CYCS (Cytochrome c), Bos taurus [P62894]

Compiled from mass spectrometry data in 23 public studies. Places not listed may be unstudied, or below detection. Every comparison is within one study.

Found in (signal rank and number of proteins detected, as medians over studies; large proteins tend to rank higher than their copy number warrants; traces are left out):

rumen wall: no. 17 of 560 (1 study)
myoblasts: no. 230 of 4800 (1 study)
cumulus cells: no. 170 of 2100 (1 study)
granulosa cells: no. 240 of 4100 (1 study)
soft palate epithelial cells (Bos taurus with Foot-and-mouth disease virus): no. 350 of 2400 (1 study)
longissimus thoracis muscle: no. 180 of 600 (1 study)
cerebral cortex: no. 280 of 1200 (1 study)
foodcrust: no. 130 of 230 (1 study)
blastocyst: no. 420 of 2200 (2 studies, 210 to 630)
liver: no. 250 of 720 (1 study)
skeletal muscle: no. 290 of 940 (1 study)
endometrial epithelial cells: no. 450 of 1700 (1 study)
kidney: no. 860 of 5200 (1 study)
rumen epithelium: no. 710 of 3000 (1 study)
sperm: no. 660 of 2000 (2 studies, 620 to 700)
submandibular gland: no. 870 of 3100 (1 study)
4-6 cell embryo: no. 660 of 1600 (1 study)
testis: no. 1300 of 4400 (1 study)
8-12 cell embryo: no. 1000 of 1600 (1 study)
corpus luteum: no. 1200 of 1700 (1 study)
arcuate nucleus: no. 2600 of 4300 (1 study)
anterior pituitary: no. 2500 of 3800 (1 study)

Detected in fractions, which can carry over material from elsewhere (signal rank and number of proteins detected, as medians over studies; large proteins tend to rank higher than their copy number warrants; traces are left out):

heart, mitochondria: no. 120 of 3500 (1 study)
rod outer segments, membranes: no. 500 of 2900 (1 study)